Title: Ndufa8, NADH dehydrogenase [ubiquinone] 1 alpha subcomplex subunit 8, Mus musculus (entries 1 to 251 of 503)

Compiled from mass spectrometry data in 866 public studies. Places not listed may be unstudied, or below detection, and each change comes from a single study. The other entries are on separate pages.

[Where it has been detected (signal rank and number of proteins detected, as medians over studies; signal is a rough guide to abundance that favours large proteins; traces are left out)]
- gastric epithelial cells	rank 100 of 4400 (1 study)
- adipose tissue	rank 180 of 6500 (1 study)
- liver-recruited macrophages	rank 160 of 4600 (1 study)
- right ventricle	rank 170 of 4800 (4 studies, 110 to 520)
- quadriceps muscle	rank 150 of 3100 (3 studies, 150 to 220)
- heart infarct border zone	rank 150 of 2900 (1 study)
- heart left ventricle	rank 150 of 2900 (7 studies, 85 to 380)
- left ventricle	rank 200 of 4700 (6 studies, 110 to 580)
- Purkinje cells	rank 150 of 2600 (1 study)
- heart	rank 160 of 3300 (40 studies, middle half 110 to 230)
- brown adipose tissue	rank 190 of 3800 (12 studies, middle half 140 to 380)
- frontal cortex	rank 220 of 4200 (3 studies, 210 to 360)
- muscle-tendon junction	rank 200 of 3400 (1 study)
- brainstem	rank 240 of 5000 (2 studies, 210 to 270)
- dorsal root ganglion	rank 320 of 7900 (3 studies, 300 to 760)
- glomerulus	rank 260 of 5100 (4 studies, 180 to 2100)
- skeletal muscle fibers	rank 140 of 1500 (3 studies, 70 to 170)
- muscle	rank 230 of 3500 (3 studies, 220 to 310)
- extensor digitorum longus muscle	rank 230 of 3400 (2 studies, 220 to 230)
- intestinal epithelial cells	rank 350 of 7300 (1 study)
- bone marrow inflammatory monocytes	rank 350 of 6700 (1 study)
- kidney	rank 300 of 4800 (28 studies, middle half 230 to 520)
- medial prefrontal cortex	rank 210 of 2400 (1 study)
- soleus muscle	rank 230 of 2700 (9 studies, middle half 180 to 240)
- trachea	rank 160 of 1300 (1 study)
- gastrocnemius muscle	rank 230 of 2700 (7 studies, 130 to 410)
- brain endothelial cells	rank 290 of 4300 (5 studies, 240 to 1800)
- cardiomyocytes	rank 180 of 1600 (4 studies, 140 to 230)
- tibialis anterior muscle	rank 210 of 1900 (4 studies, 140 to 270)
- mixed forebrain culture	rank 280 of 3300 (1 study)
- stomach	rank 430 of 7700 (3 studies, 410 to 1100)
- hypothalamus	rank 380 of 5000 (8 studies, middle half 330 to 530)
- olfactory bulb	rank 330 of 3600 (3 studies, 230 to 420)
- aortic root	rank 270 of 2400 (1 study)
- striatum	rank 390 of 4600 (10 studies, middle half 310 to 480)
- corpus callosum	rank 410 of 5100 (2 studies, 260 to 560)
- motor cortex	rank 270 of 2100 (1 study)
- skeletal muscle	rank 340 of 3000 (18 studies, middle half 260 to 490)
- large intestine	rank 540 of 7300 (1 study)
- hippocampus	rank 400 of 4100 (48 studies, middle half 310 to 650)
- primary hepatocytes	rank 450 of 4900 (2 studies, 390 to 510)
- small intestine	rank 510 of 6000 (2 studies, 340 to 680)
- left atrium	rank 480 of 5300 (2 studies, 200 to 760)
- cerebral cortex	rank 450 of 4500 (15 studies, middle half 360 to 740)
- small cell lung cancer cells	rank 510 of 5700 (1 study)
- right atrium	rank 510 of 5500 (2 studies, 260 to 750)
- peritoneal macrophages	rank 590 of 6800 (1 study)
- kidney tubules	rank 560 of 6100 (2 studies, 380 to 740)
- cerebellum	rank 430 of 3500 (12 studies, middle half 300 to 550)
- hippocampal neurons	rank 620 of 7300 (2 studies, 160 to 1100)
- cortical cultures	rank 480 of 4200 (1 study)
- E0771 cells	rank 580 of 6000 (1 study)
- triceps brachii muscle	rank 350 of 2000 (1 study)
- kidney cortex	rank 320 of 1700 (2 studies, 320 to 330)
- gonadal adipose tissue	rank 630 of 6400 (1 study)
- sperm	rank 510 of 4200 (3 studies, 360 to 580)
- cardiac outflow tract	rank 630 of 6200 (1 study)
- cortical cultures (Mus musculus with Human alphaherpesvirus 1)	rank 510 of 4100 (1 study)
- spinal cord	rank 470 of 3300 (5 studies, 280 to 680)
- thoracic aorta	rank 740 of 7900 (1 study)
- pancreatic islets	rank 620 of 5500 (7 studies, 420 to 1100)
- brain	rank 570 of 4700 (44 studies, middle half 330 to 1000)
- kidney (Mus musculus with Mouse kidney parvovirus)	rank 380 of 2100 (1 study)
- primary neurons	rank 600 of 5000 (2 studies, 580 to 620)
- gonadal white adipocytes	rank 740 of 7600 (1 study)
- back skin dermis	rank 370 of 1900 (1 study)
- prefrontal cortex	rank 640 of 5600 (4 studies, 380 to 1000)
- hematopoietic progenitor cells	rank 690 of 6600 (1 study)
- primary myoblasts	rank 610 of 5000 (2 studies, 520 to 700)
- hepatocytes	rank 630 of 5300 (4 studies, 240 to 820)
- splenic red pulp macrophages	rank 700 of 6400 (1 study)
- colon absorptive progenitor cells	rank 360 of 1600 (1 study)
- cortico-hippocampal neurons	rank 550 of 3800 (1 study)
- diaphragm	rank 700 of 6100 (1 study)
- astrocytes	rank 740 of 6800 (2 studies, 550 to 940)
- cultured microglia	rank 760 of 7000 (1 study)
- colon enterocytes	rank 350 of 1500 (1 study)
- thalamus	rank 660 of 5200 (2 studies, 420 to 900)
- colon epithelial cells	rank 640 of 4700 (5 studies, 250 to 2400)
- cecum	rank 610 of 4200 (1 study)
- Paneth cells (Mus musculus with Salmonella enterica)	rank 630 of 4600 (1 study)
- kidney glomerulus	rank 880 of 8800 (1 study)
- fetal liver HSPCs	rank 580 of 3800 (1 study)
- intestinal crypts	rank 580 of 3800 (2 studies, 570 to 590)
- BV-2 cells	rank 740 of 6100 (4 studies, 510 to 1800)
- blood progenitor cells	rank 870 of 8300 (1 study)
- ear dermis	rank 430 of 2000 (1 study)
- colon (Mus musculus with Citrobacter rodentium)	rank 660 of 4700 (1 study)
- submandibular gland	rank 600 of 3900 (1 study)
- Paneth cells	rank 650 of 4600 (1 study)
- cortex	rank 490 of 2500 (5 studies, 320 to 1200)
- flexor digitorum brevis muscle	rank 400 of 1700 (1 study)
- epididymal white adipose tissue	rank 690 of 4800 (5 studies, 290 to 1000)
- tendon	rank 540 of 3000 (2 studies, 380 to 710)
- cultured hippocampal neurons	rank 670 of 4400 (1 study)
- pancreas	rank 840 of 7000 (3 studies, 540 to 1200)
- abscess interface (Mus musculus with Staphylococcus aureus)	rank 470 of 2200 (1 study)
- IMG microglial cells	rank 900 of 7700 (2 studies, 800 to 1000)
- colon epithelium (Mus musculus with Citrobacter rodentium)	rank 810 of 6300 (1 study)
- back skin	rank 620 of 3600 (1 study)
- medial forebrain bundle	rank 390 of 1500 (1 study)
- oocytes and preimplantation embryos	rank 530 of 2600 (1 study)
- colon crypt stem cells	rank 410 of 1600 (1 study)
- neural retina	rank 820 of 6200 (2 studies, 670 to 970)
- intestinal organoids	rank 700 of 4600 (3 studies, 680 to 790)
- subcutaneous white adipose tissue	rank 810 of 6100 (3 studies, 600 to 1100)
- marginal zone B cells	rank 730 of 4900 (1 study)
- splenic marginal zone B cells	rank 740 of 4900 (1 study)
- kidney abscess (Mus musculus with Staphylococcus aureus)	rank 500 of 2100 (1 study)
- microglia	rank 850 of 6000 (9 studies, middle half 640 to 1400)
- C2C12 myotubes	rank 670 of 3700 (4 studies, 320 to 1300)
- sciatic nerve	rank 890 of 6400 (5 studies, 580 to 2000)
- distal colon	rank 860 of 6000 (1 study)
- glomeruli	rank 1100 of 9700 (1 study)
- subcutaneous adipose tissue	rank 880 of 6200 (2 studies, 660 to 1100)
- spinal cord stem cell cultures	rank 790 of 4900 (1 study)
- osteoclasts	rank 660 of 3400 (1 study)
- CGR8 cells	rank 880 of 6000 (1 study)
- pancreatic cancer organoids	rank 830 of 5100 (1 study)
- proximal colon	rank 890 of 5900 (1 study)
- rectus femoris muscle	rank 600 of 2700 (1 study)
- middle cerebral artery	rank 390 of 1100 (1 study)
- retina	rank 660 of 3100 (15 studies, middle half 470 to 880)
- Hoxb8-derived macrophages	rank 850 of 5100 (2 studies, 710 to 990)
- dentate gyrus	rank 740 of 3800 (2 studies, 630 to 840)
- pancreatic cancer cells	rank 1000 of 7100 (1 study)
- liver	rank 800 of 4500 (95 studies, middle half 580 to 1000)
- colon secretory progenitor cells	rank 410 of 1100 (1 study)
- aorta	rank 730 of 3600 (5 studies, 280 to 2700)
- mesangial cells	rank 730 of 3500 (1 study)
- intestine	rank 960 of 6000 (4 studies, 820 to 1500)
- ventral mesencephalon	rank 480 of 1500 (1 study)
- small intestine epithelium	rank 810 of 4200 (2 studies, 490 to 1100)
- hippocampal graft (Homo sapiens with Mus musculus)	rank 1100 of 7600 (1 study)
- caudate putamen	rank 480 of 1500 (1 study)
- MIN6 cells	rank 960 of 5600 (2 studies, 610 to 1300)
- jejunum	rank 870 of 4500 (4 studies, 580 to 3100)
- Y1 cells	rank 750 of 3400 (1 study)
- cone photoreceptors	rank 430 of 1100 (1 study)
- visceral adipose tissue	rank 1000 of 6300 (2 studies, 710 to 1400)
- ileum	rank 800 of 3800 (2 studies, 390 to 1200)
- muscle stem cells	rank 1000 of 5900 (2 studies, 590 to 1400)
- colon	rank 770 of 3400 (11 studies, middle half 730 to 1000)
- alveolar macrophages	rank 830 of 4000 (1 study)
- circle of Willis	rank 840 of 4000 (1 study)
- forebrain	rank 920 of 4700 (2 studies, 640 to 1200)
- renal proximal tubule cells	rank 610 of 2000 (1 study)
- CD4+ T cells	rank 1100 of 6100 (9 studies, middle half 900 to 1500)
- sublingual gland	rank 860 of 3900 (1 study)
- LSK hematopoietic stem and progenitor cells	rank 550 of 1500 (1 study)
- preCFU-E bone marrow progenitors	rank 950 of 4400 (1 study)
- pulmonary artery smooth muscle cells	rank 670 of 2200 (1 study)
- 3T3-L1 adipocytes	rank 780 of 3000 (1 study)
- glomerular endothelial cells	rank 900 of 4000 (1 study)
- macrophages	rank 1100 of 5500 (2 studies, 580 to 1500)
- prostate	rank 800 of 3100 (2 studies, 680 to 920)
- round spermatids	rank 1100 of 6100 (2 studies, 1000 to 1200)
- nucleus accumbens	rank 560 of 1500 (3 studies, 380 to 1200)
- activated B cells	rank 1300 of 7800 (2 studies, 1100 to 1400)
- Hepa 1-6 cells	rank 1100 of 6100 (2 studies, 1000 to 1200)
- kidney medullary cells	rank 940 of 4200 (1 study)
- EpH4 cells	rank 620 of 1800 (1 study)
- paw skin	rank 1200 of 6900 (2 studies, 1100 to 1300)
- naive CD8+ T cells	rank 1000 of 4700 (2 studies, 400 to 1600)
- hippocampal slice culture	rank 620 of 1800 (1 study)
- immortalized bone marrow-derived macrophages	rank 1000 of 4400 (5 studies, 690 to 2000)
- colon tuft cells	rank 430 of 830 (1 study)
- ovary	rank 1300 of 6900 (2 studies, 1100 to 1400)
- immortalized macrophages	rank 890 of 3400 (2 studies, 350 to 1400)
- bone marrow monocytes	rank 980 of 4100 (1 study)
- spleen T cells	rank 890 of 3300 (1 study)
- J774A.1 cells	rank 1200 of 5900 (1 study)
- embryonic cerebral cortex	rank 1200 of 6200 (2 studies, 730 to 1700)
- spinal cord neural stem cells	rank 1200 of 5400 (1 study)
- superior mesenteric artery	rank 780 of 2400 (1 study)
- cecal submucosal edema	rank 720 of 2100 (1 study)
- spleen B cells	rank 1200 of 5900 (2 studies, 870 to 1600)
- thymus	rank 1400 of 7800 (3 studies, 1100 to 1800)
- bone marrow pro/pre-B cells	rank 1000 of 4200 (1 study)
- bone marrow	rank 1100 of 4400 (4 studies, 780 to 1500)
- cortical neurons	rank 1200 of 5200 (8 studies, middle half 820 to 1700)
- pluripotent stem cells	rank 1400 of 7000 (1 study)
- neural stem cells	rank 1000 of 3700 (4 studies, 500 to 1500)
- spermatocytes	rank 1400 of 7000 (1 study)
- colonic mucus	rank 660 of 1500 (1 study)
- calvarial osteoblasts	rank 1200 of 4800 (1 study)
- preMegE bone marrow progenitors	rank 1100 of 4200 (1 study)
- C2C12 cells	rank 1300 of 6100 (2 studies, 1300 to 1400)
- CD8+ T cells	rank 1400 of 6500 (15 studies, middle half 1100 to 1600)
- somites	rank 1500 of 7500 (1 study)
- preosteoclasts	rank 1300 of 5600 (1 study)
- cancer-associated fibroblasts	rank 1300 of 5500 (1 study)
- GT1-7 cells	rank 1100 of 3700 (1 study)
- embryonic fibroblasts	rank 1300 of 5000 (25 studies, middle half 1100 to 2000)
- mIMCD-3 cells	rank 1300 of 5100 (2 studies, 950 to 1600)
- cochlea	rank 640 of 1300 (1 study)
- lymph node fibroblastic reticular cells	rank 940 of 2800 (1 study)
- cerebral microvessels	rank 870 of 2300 (1 study)
- LM3 cells	rank 1400 of 5800 (1 study)
- spleen	rank 1500 of 6600 (11 studies, middle half 1200 to 2200)
- RAW264.7 cells	rank 1300 of 5100 (4 studies, 1100 to 2000)
- lung	rank 1400 of 5400 (20 studies, middle half 1000 to 2000)
- skin	rank 1400 of 5400 (2 studies, 1300 to 1500)
- Hoxb8 progenitor cells	rank 1300 of 4800 (1 study)
- fibroblasts	rank 1500 of 6400 (2 studies, 1400 to 1600)
- naive CD4+ T cells	rank 1100 of 3100 (1 study)
- γδT17 cells	rank 1500 of 6100 (1 study)
- hippocampal CA pyramidal cell layer	rank 1200 of 3800 (1 study)
- natural killer cells	rank 1300 of 4600 (2 studies, 740 to 1900)
- cytotoxic T cells	rank 1600 of 6600 (5 studies, 1300 to 2500)
- posterior presomitic mesoderm	rank 1700 of 7400 (1 study)
- spinal cord macrophages	rank 1800 of 8400 (1 study)
- liver sinusoidal endothelial cells	rank 1600 of 6500 (1 study)
- leukemia stem cells	rank 1500 of 6100 (2 studies, 1200 to 1900)
- testis	rank 1500 of 5500 (8 studies, middle half 1000 to 1600)
- anterior presomitic mesoderm	rank 1700 of 7500 (1 study)
- peritoneal mast cells	rank 1400 of 4700 (1 study)
- urine	rank 880 of 2000 (1 study)
- AML12 cells	rank 1300 of 4100 (3 studies, 760 to 1300)
- peritoneal exudate cells	rank 1400 of 4700 (1 study)
- AML cells	rank 1500 of 5600 (1 study)
- T cells	rank 1600 of 6100 (3 studies, 1500 to 2700)
- splenic CD4+ T cells	rank 820 of 1700 (1 study)
- blood basophils	rank 1200 of 3700 (1 study)
- head	rank 1500 of 5800 (1 study)
- pericytes	rank 1400 of 5000 (1 study)
- reprogrammed hepatocytes	rank 1300 of 3800 (1 study)
- TtT/GF cells	rank 910 of 2000 (1 study)
- NCU10K cells	rank 1200 of 3600 (1 study)
- Neuro-2a cells	rank 1500 of 5200 (4 studies, 1300 to 1800)
- neuroblastoma tumor	rank 1900 of 8200 (2 studies, 1000 to 2800)
- morula	rank 1400 of 4300 (2 studies, 850 to 2000)
- neocortex	rank 1500 of 5100 (1 study)
- Ba/F3 cells	rank 1500 of 4900 (3 studies, 1200 to 2900)
- Pfa1 embryonic fibroblasts	rank 950 of 1900 (1 study)
- full-grown oocytes	rank 1300 of 3400 (1 study)
- cortical neurons (Mus musculus with West Nile virus)	rank 1500 of 4800 (1 study)
- T-cell blasts	rank 1400 of 4100 (1 study)
- muscle satellite cells	rank 1100 of 2700 (1 study)
- cortical GFP-negative cells	rank 1400 of 3900 (2 studies, 1000 to 1800)
- late 2-cell embryo	rank 1600 of 5200 (2 studies)
- B cells	rank 1700 of 6000 (3 studies, 1000 to 4400)
- reticulocytes	rank 1000 of 2000 (1 study)
- pancreatic epithelial cells	rank 1600 of 5400 (1 study)
- pre-B cells	rank 1200 of 3000 (2 studies, 780 to 1700)
- iKras PDAC cells	rank 1600 of 5100 (1 study)
- bone marrow-derived dendritic cells	rank 1200 of 2900 (2 studies, 1100 to 1400)
- Th17 cells	rank 1300 of 3100 (1 study)
- lung tumor	rank 1700 of 5000 (2 studies)
- RIL-175 cells	rank 1000 of 1900 (1 study)
- embryonic stem cells	rank 1700 of 4900 (24 studies, middle half 1400 to 2000)